Title: INVS (Inversin) in Homo sapiens

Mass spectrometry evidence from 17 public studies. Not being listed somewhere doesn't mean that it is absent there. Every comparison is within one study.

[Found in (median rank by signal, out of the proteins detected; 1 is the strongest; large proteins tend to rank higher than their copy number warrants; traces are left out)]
blastocyst [no. 3300 of 5800 (1 study)]
lymphoma cell lines [no. 4500 of 9100 (1 study)]
D283 Med cells [no. 5400 of 9600 (1 study)]
K562 cells [no. 5200 of 8300 (2 studies, 4800 to 5700)]
HEK293 cells [no. 7500 of 11000 (1 study)]

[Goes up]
primary B cells isolated from human peripheral blood and cultured | EBV infection (4 days) vs uninfected | 1.8x (n=3)
primary B cells isolated from human peripheral blood and cultured | EBV infection (7 days) vs uninfected | 1.9x (n=3)
human DLD-1 colorectal cancer cells | WEHI-092 (10 µM, 6 h) vs DMSO | quantified only in WEHI-092 6 h (n=5)
human DLD-1 colorectal adenocarcinoma cells | WEHI-092 (6 h) vs DMSO | quantified only in WEHI-092 6 h (n=5)
human KOLF2.1J iPSCs differentiated into neurons in culture | day 3 of neuronal differentiation vs undifferentiated iPSCs | quantified only in day 3 (n=5)
human OPM2 multiple myeloma cells | 3 nM carfilzomib (16 h) vs DMSO | 1.7x (n=3)
human PANC-1 pancreatic carcinoma cells | vvDD-IL15 vaccinia virus infection vs mock | 1.8x (n=4)
human PANC-1 pancreatic carcinoma cells | vvDD-IL2 vaccinia virus infection vs mock | 1.7x (n=4)

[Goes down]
human A549 cells | influenza A virus infection (18 h) vs mock | 1.5x (n=3)

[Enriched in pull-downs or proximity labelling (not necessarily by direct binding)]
streptavidin pull-downs of biotinylated proteins from human HEK293 DPP9 knockout Flp-In T-REx cells | HA-miniTurboID-DPP9 pull-down vs DPP9 knockout cells without bait | quantified only in mTB-DPP9 bait (n=3)
streptavidin pull-downs of biotinylated proteins from human HEK293 DPP9 knockout Flp-In T-REx cells | HA-miniTurboID-DPP9 S730A pull-down vs cells without bait, both with thapsigargin | quantified only in mTB-DPP9 S730A bait (n=2)
streptavidin pull-downs of biotinylated proteins from human HEK293T cells expressing miniTurbo fusions | MAFG miniTurbo pull-down (DMSO) vs NLS-miniTurbo control | 10x (n=2)

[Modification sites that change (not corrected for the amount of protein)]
K642 acetylation (Q9Y283): human HAP1 cells | MS-275 (3 µM, 24 h) vs untreated | 2.2x higher (n=3)
S318 phosphorylation (Q9Y283): human cardiac myocytes (HCM) in culture | 10% serum (10 min) vs untreated | 2.7x lower (n=4)
S658 phosphorylation (Q9Y283): human HaCaT cells | 10% serum (10 min) vs untreated | 14x lower (n=4)
S661 phosphorylation (Q9Y283): human pluripotent stem cells differentiating into cerebral organoids | 8 days vs 0 min of differentiation | 1.8x higher (n=4)